# PHF14, PHD finger protein 14 in Homo sapiens [O94880] (entries 1 to 246 of 492)

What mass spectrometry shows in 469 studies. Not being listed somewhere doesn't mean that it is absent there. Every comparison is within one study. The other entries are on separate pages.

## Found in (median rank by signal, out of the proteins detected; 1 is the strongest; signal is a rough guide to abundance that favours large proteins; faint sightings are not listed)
JJN-3 cells | #1300 of 8400 (1 study)
iPSC-derived neural cells | #1300 of 8300 (1 study)
neurons | #1300 of 5800 (1 study)
urothelial cells | #1600 of 7500 (1 study)
OV231 cells | #1500 of 7200 (1 study)
KBM-7 cells | #1600 of 7500 (1 study)
KM12 cells | #1500 of 6700 (1 study)
urothelial cells (Homo sapiens with BK polyomavirus) | #1600 of 7500 (1 study)
double-positive cells | #1400 of 5800 (1 study)
renal proximal tubular epithelial cells (Homo sapiens with BK polyomavirus) | #1700 of 7500 (1 study)
renal proximal tubular epithelial cells | #1700 of 7500 (1 study)
BT-20 cells | #1800 of 8100 (1 study)
D283 Med cells | #1900 of 9600 (1 study)
cancer cell lines | #1700 of 7300 (1 study)
PEO1 cells | #1600 of 6300 (1 study)
SNU-C5 cells (Homo sapiens with Escherichia coli) | #1900 of 9100 (1 study)
RC-K8 cells | #1800 of 7800 (1 study)
SNU-C5 cells | #1800 of 8000 (1 study)
NCI-H929 cells | #1900 of 8500 (1 study)
HD-MB03 cells | #1400 of 4300 (2 studies, 400 to 2400)
ovarian clear cell carcinoma cells | #1700 of 6100 (1 study)
Flp-In T-REx 293 cells | #2000 of 8300 (1 study)
HT-29 cells | #2100 of 8000 (4 studies, 1500 to 3400)
T-REx-293 cells | #2200 of 8900 (1 study)
N/TERT-1 keratinocytes | #2000 of 6900 (1 study)
proximal tubular epithelial cells | #1900 of 6400 (1 study)
blastocyst | #1800 of 5800 (1 study)
NALM-6 cells | #2200 of 8100 (1 study)
H441 cells | #2100 of 7600 (3 studies, 2100 to 3300)
HSC-6 cells | #1400 of 3200 (1 study)
MEL202 R625G-DEG cells | #2200 of 7900 (1 study)
MD55A3 cells | #2200 of 7700 (1 study)
MCF7 and T47D cells | #2200 of 7400 (1 study)
HaCaT cells (Homo sapiens with Human alphaherpesvirus 1) | #1900 of 5800 (1 study)
iPSC-derived neurons | #2200 of 7500 (4 studies, 1700 to 3000)
T2 cells | #1700 of 4700 (1 study)
skin tumor | #2000 of 6500 (1 study)
T-ALL cells | #2200 of 7500 (1 study)
SW480 and SW620 cells | #1500 of 3700 (1 study)
VCaP cells | #2200 of 7100 (1 study)
iPSC-derived neuronal cells | #2200 of 7600 (1 study)
A549 cells (Homo sapiens with Severe acute respiratory syndrome coronavirus 2) | #2000 of 6000 (2 studies, 1800 to 2200)
KYSE-270 cells | #2400 of 8300 (1 study)
cervical squamous cell carcinoma cells | #2200 of 6300 (1 study)
cultured breast cell line | #2300 of 6900 (1 study)
SK-MEL-28 cells | #2900 of 11000 (1 study)
U937 cells | #2200 of 6400 (3 studies, 2100 to 3500)
medulloblastoma tumor | #2500 of 8300 (1 study)
A-498 cells | #2400 of 7400 (1 study)
SK-N-BE(2) cells | #2100 of 5600 (1 study)
HCCLM3 cells | #2200 of 5800 (1 study)
CHME3 cells | #1700 of 3800 (1 study)
fibroblasts (Homo sapiens with Human betaherpesvirus 5) | #2400 of 6900 (1 study)
A549 cells (Homo sapiens with Influenza A virus) | #2700 of 8800 (2 studies, 1900 to 3500)
HBLAK cells | #1400 of 2400 (1 study)
451Lu cells | #1800 of 4000 (1 study)
SK-N-BE(2) cells (Homo sapiens with Human alphaherpesvirus 3) | #2200 of 5600 (1 study)
fibroblasts (Homo sapiens with Murine respirovirus) | #2500 of 7300 (1 study)
HT-1080 cells | #2600 of 8200 (3 studies, 2200 to 3600)
HFFF-TERT fibroblasts (Homo sapiens with Human betaherpesvirus 5) | #2500 of 7000 (2 studies, 2200 to 2700)
K029A cells | #2400 of 6600 (1 study)
CD4+ T cells | #2600 of 7700 (2 studies, 1600 to 3700)
KCNR cells | #2800 of 8700 (1 study)
A375 cells | #2400 of 6200 (9 studies, middle half 2300 to 3300)
diffuse intrinsic pontine glioma cells | #1500 of 2600 (1 study)
GP2d cells | #2500 of 6700 (1 study)
LS180 cells | #3100 of 11000 (1 study)
HPAC cells | #2300 of 6100 (1 study)
MDA-MB-435 cells | #1400 of 2000 (1 study)
MAST109 cells | #2800 of 8700 (1 study)
SH-SY5Y cells | #2600 of 7500 (12 studies, middle half 2200 to 3500)
SK-BR-3 cells | #2300 of 5700 (2 studies, 2000 to 2500)
telencephalic organoids | #2300 of 5900 (1 study)
MOLT-4 cells | #2300 of 5600 (2 studies, 2000 to 2500)
COR-L24 cells | #2800 of 8500 (1 study)
Hs 578T cells | #2300 of 5600 (2 studies, 2200 to 2400)
embryoid bodies | #2600 of 7200 (1 study)
SW620 cells | #2600 of 7200 (2 studies, 2400 to 2900)
kidney organoids | #2000 of 4200 (1 study)
Mast97 cells | #2900 of 8700 (1 study)
iPSC-derived retinal pigment epithelium | #2700 of 7600 (1 study)
OVCAR-3 cells | #2900 of 8700 (2 studies, 1700 to 4100)
Flp-In 293 cells | #2700 of 7700 (1 study)
Merkel cell carcinoma xenograft tumor (Homo sapiens with Mus musculus) | #3300 of 11000 (1 study)
SCC-25 cells | #1800 of 3300 (1 study)
choroid plexus organoids | #2500 of 6300 (1 study)
pancreatic cancer cells | #2400 of 5900 (2 studies, 1500 to 3400)
Calu-3 cells | #2800 of 7400 (2 studies, 2100 to 3400)
fibroblasts (Homo sapiens with human cytomegalovirus) | #2600 of 6600 (1 study)
HMC3 cells | #2900 of 8100 (2 studies, 1600 to 4200)
tumor | #2500 of 6200 (1 study)
HaCaT cells | #2700 of 7100 (4 studies, 1700 to 4100)
HEK293 Flp-In cells | #3000 of 8400 (1 study)
TT cells | #2900 of 8100 (1 study)
embryonic stem cells | #2800 of 7200 (5 studies, 2200 to 4700)
Huh7 cells (Homo sapiens with MERS coronavirus) | #2700 of 6900 (1 study)
CD34+ hematopoietic stem/progenitor cells | #2700 of 7000 (1 study)
A549 cells (Homo sapiens with Simian adenovirus Y25 with Severe acute respiratory syndrome coronavirus 2) | #2600 of 6400 (1 study)
SU.86.86 cells | #3000 of 7900 (1 study)
MCF7 cells | #2800 of 6900 (11 studies, middle half 2500 to 2900)
TIG-3 cells | #2700 of 6700 (1 study)
OCI cells | #1700 of 2600 (1 study)
low-grade serous ovarian carcinoma cell lines | #2500 of 5500 (1 study)
Huh7 cells (Homo sapiens with Severe acute respiratory syndrome coronavirus 2) | #2900 of 7600 (1 study)
NCI-H1568 cells | #2900 of 7200 (1 study)
SEM cells | #3100 of 8100 (1 study)
medulloblastoma | #3000 of 7700 (2 studies, 2500 to 3500)
293T cells | #3000 of 7600 (1 study)
OMM2.3 cells | #2000 of 3300 (1 study)
dentate gyrus | #2400 of 4900 (1 study)
Jurkat cells | #2800 of 6500 (11 studies, middle half 1800 to 3100)
293T cells (Homo sapiens with Severe acute respiratory syndrome coronavirus 2) | #3000 of 7600 (1 study)
LP-1 cells | #3100 of 8100 (1 study)
EBC-1 cells | #2900 of 7100 (1 study)
Caco-2 cells (Homo sapiens with Severe acute respiratory syndrome coronavirus 2) | #2700 of 6100 (2 studies, 2700 to 2800)
HAP1 cells | #2900 of 7100 (11 studies, middle half 2400 to 3300)
1321N1 cells | #3600 of 11000 (1 study)
prostate cancer cells | #3400 of 9600 (1 study)
LOUCY cells | #2100 of 3600 (1 study)
Hep3B2.1-7 cells | #2900 of 6600 (1 study)
skin-derived mast cells | #2300 of 4100 (1 study)
A431 cells | #3200 of 8000 (2 studies, 2600 to 3800)
A549 cells (Homo sapiens with Human adenovirus C serotype 5) | #2700 of 5600 (1 study)
T24 cells | #2700 of 5700 (3 studies, 1500 to 4500)
RPMI-8226 cells | #2800 of 6200 (2 studies, 2600 to 3100)
colorectal cancer organoids | #2900 of 6300 (2 studies, 2300 to 3400)
HSB-2 cells | #2100 of 3300 (1 study)
neural progenitor cells | #3100 of 7300 (3 studies, 1800 to 3200)
TEX cells | #3000 of 6800 (1 study)
H4 cells | #2600 of 5100 (1 study)
EGI-1 cells | #2800 of 5800 (1 study)
BT-549 cells | #3100 of 7000 (3 studies, 1900 to 3100)
AsPC-1 cells | #3000 of 6700 (1 study)
ARPE-19 cells | #3400 of 8300 (1 study)
P12-ICHIKAWA cells | #2100 of 3300 (1 study)
craniopharyngioma | #2200 of 3600 (1 study)
LPS141 cells | #3000 of 6600 (1 study)
SUM159PT cells | #3000 of 6400 (3 studies, 2800 to 3100)
Calu-3 cells (Homo sapiens with Severe acute respiratory syndrome coronavirus 2) | #3200 of 7400 (3 studies, 2600 to 3600)
retinal pigment epithelium | #3200 of 7100 (1 study)
MDA-MB-468 cells | #2900 of 6200 (4 studies, 2500 to 3800)
mesenchymal stem cells | #3200 of 7200 (2 studies, 2400 to 4000)
induced neurons | #3300 of 7600 (3 studies, 2400 to 4800)
A549-hACE2 cells | #3100 of 6700 (1 study)
fibroblasts | #3200 of 7300 (3 studies, 2500 to 4400)
Caco-2 cells | #3200 of 7100 (2 studies, 2800 to 3500)
breast | #2900 of 5900 (1 study)
HEK293 cells | #3200 of 7100 (22 studies, middle half 2700 to 3600)
K562 cells | #3200 of 7300 (13 studies, middle half 2900 to 4200)
brain organoids (Homo sapiens with Oropouche virus) | #2800 of 5200 (1 study)
midbrain organoids | #3000 of 6300 (1 study)
OPM-2 cells | #3400 of 8100 (1 study)
RKO cells | #3200 of 7100 (4 studies, 2700 to 4600)
NB1 cells | #3500 of 8300 (2 studies, 3200 to 3700)
A549-hACE2 cells (Homo sapiens with Severe acute respiratory syndrome coronavirus 2) | #3100 of 6700 (1 study)
ALL-SIL cells | #2200 of 3300 (1 study)
BE(2)-C cells | #3300 of 7400 (1 study)
PEER cells | #2200 of 3400 (1 study)
OV81.2 cells | #3300 of 7200 (1 study)
gastric cancer cell lines | #3400 of 7500 (1 study)
MIA PaCa-2 cells | #3200 of 6800 (5 studies, 2500 to 4000)
NCI-H660 cells | #3800 of 9500 (1 study)
dermal microvascular endothelial cells | #3200 of 6700 (2 studies, 3100 to 3300)
Huh7 cells | #3400 of 7600 (7 studies, 2800 to 4800)
OVCAR-8 cells | #3100 of 6300 (2 studies, 3000 to 3300)
THP-1 cells | #3100 of 6100 (8 studies, middle half 2800 to 3600)
MelJuSo cells | #3200 of 6700 (1 study)
acute myeloid leukemia cells | #2600 of 4300 (1 study)
WaGa cells (Homo sapiens with Merkel cell polyomavirus) | #2500 of 4200 (1 study)
MOLT-16 cells | #2300 of 3400 (1 study)
CCRF-CEM cells | #2400 of 3600 (1 study)
HEK293T cells | #3200 of 6700 (20 studies, middle half 2500 to 3700)
iPS cells | #3300 of 7100 (2 studies, 2800 to 3900)
PSN1 cells | #3700 of 8900 (1 study)
LM2 cells | #3400 of 7400 (1 study)
AMO-1 cells | #2900 of 5300 (1 study)
iPSC-derived midbrain progenitor cells | #3200 of 6700 (1 study)
A2780 cells | #3500 of 7600 (2 studies, 3200 to 3700)
HFFF-TERT fibroblasts (Homo sapiens with human cytomegalovirus) | #3000 of 5800 (1 study)
iPSC-derived cardioids | #2700 of 4600 (1 study)
U2OS cells | #3500 of 7600 (5 studies, 3300 to 4700)
DAOY cells | #3400 of 7000 (1 study)
A549 cells | #3300 of 6900 (17 studies, middle half 2600 to 3800)
NBL-S cells | #2500 of 3900 (1 study)
BT-474 cells | #3000 of 5600 (3 studies, 2900 to 4700)
mammary epithelial and breast cancer cell lines | #2600 of 4300 (1 study)
kidney tubular epithelial cells | #3900 of 9200 (1 study)
SW480 cells | #3700 of 8200 (4 studies, 2700 to 4500)
143B cells | #2700 of 4500 (1 study)
AML cells | #3100 of 5800 (2 studies, 3000 to 3300)
SK-N-BE(2)-C cells | #2800 of 4700 (1 study)
T47D cells | #3100 of 5600 (3 studies, 2900 to 3200)
colorectal tumor | #4100 of 10000 (1 study)
DLD-1 cells | #3900 of 8900 (3 studies, 1800 to 4600)
HMy2.C1R cells | #3700 of 7700 (1 study)
Panc 10.05 cells | #3100 of 5500 (1 study)
bone marrow plasma cells | #3300 of 5900 (1 study)
VL-17A cells | #3300 of 6100 (1 study)
hESC-derived organoids | #3600 of 7200 (1 study)
pancreatic islets | #3300 of 5800 (2 studies, 2600 to 3900)
NCI-H1975 cells | #3800 of 7900 (1 study)
SNU-423 cells | #3500 of 6600 (1 study)
osteosarcoma cells | #3600 of 7100 (1 study)
MDA-MB-231-LM2 cells | #3200 of 5600 (1 study)
Ewing sarcoma xenograft tumors (Homo sapiens with Mus musculus) | #3200 of 5600 (1 study)
Ramos cells | #3600 of 6700 (2 studies, 3000 to 4200)
memory T cells | #3300 of 5500 (1 study)
SK-MEL-147 cells | #3900 of 8000 (1 study)
DKFZ-BT40 cells | #3300 of 5600 (1 study)
SK-MEL-2 cells | #3600 of 6600 (1 study)
HLE-B3 cells | #3000 of 4600 (1 study)
melanoma | #3800 of 7300 (1 study)
WM239A cells | #3800 of 7200 (1 study)
iPSC-derived cardiac cells | #3700 of 6800 (1 study)
PNT1A cells | #3300 of 5300 (1 study)
cerebral organoids | #3700 of 6800 (5 studies, 2100 to 4500)
HL-60 cells | #3500 of 5900 (1 study)
HK-2 cells (Homo sapiens with Severe acute respiratory syndrome coronavirus 2) | #3000 of 4300 (1 study)
lung endothelial cells | #4200 of 8500 (1 study)
MDA-MB-231 cells | #3700 of 6700 (10 studies, middle half 3300 to 4100)
mobilized peripheral blood CD34+ cells | #4200 of 8300 (1 study)
22Rv1 cells | #3500 of 6000 (3 studies, 2500 to 4000)
aortic endothelial cells | #4200 of 8600 (1 study)
giant cell tumor of bone cells | #3800 of 7000 (1 study)
brain endothelial cells | #4200 of 8500 (1 study)
naive T cells | #3400 of 5400 (1 study)
A375R cells | #3500 of 5600 (1 study)
hTERT RPE-1 cells | #4100 of 7800 (2 studies, 4000 to 4100)
MV4-11 cells | #3800 of 6700 (3 studies, 3600 to 3900)
BLM cells | #4000 of 7700 (1 study)
brain | #3700 of 6300 (1 study)
LS1034 cells | #4100 of 7900 (1 study)
pancreatic neuroendocrine neoplasm | #3900 of 7000 (1 study)
peripheral blood mononuclear cells | #3600 of 5900 (3 studies, 2800 to 4000)
iPSC-derived dopaminergic neurons | #4300 of 8800 (1 study)
kidney endothelial cells | #4300 of 8500 (1 study)
MFM223 and MDA-MB-231 cells | #3900 of 6900 (1 study)
Huh7 cells (Homo sapiens with SARS coronavirus) | #3700 of 6500 (1 study)
U1 cells (Homo sapiens with Human immunodeficiency virus 1) | #3700 of 6400 (1 study)
HepG2 cells | #4200 of 8000 (10 studies, middle half 3800 to 4400)
HUVEC | #4400 of 8900 (2 studies, 3900 to 4900)
trophectoderm-like cells | #4400 of 8600 (1 study)
LNCaP cells | #4400 of 8800 (1 study)
iPSC-derived cardiomyocytes | #3800 of 6500 (3 studies, 2700 to 4000)
astrocytes (Homo sapiens with Human immunodeficiency virus 1 with Severe acute respiratory syndrome coronavirus 2) | #3500 of 5600 (1 study)
induced pluripotent stem cells | #4200 of 7800 (12 studies, middle half 3200 to 5100)